**PC O-12:1_22:6**

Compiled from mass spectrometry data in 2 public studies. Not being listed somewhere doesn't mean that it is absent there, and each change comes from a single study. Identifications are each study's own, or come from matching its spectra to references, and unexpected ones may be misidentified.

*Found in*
- MIA PaCa-2 cells (Homo sapiens) | 1 study
- mPDAC1 cells (Mus musculus) | 1 study
- pancreatic cancer cells (Mus musculus) | 1 study

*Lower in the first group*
- KrasG12D; Trp53-null mouse pancreatic ductal adenocarcinoma cells (mPDAC1) cultured in TIFM supplemented with 1.149 mM arginine; lipid-depleted vs lipid-replete serum, in TIFM + arginine: 1.8x (n=3)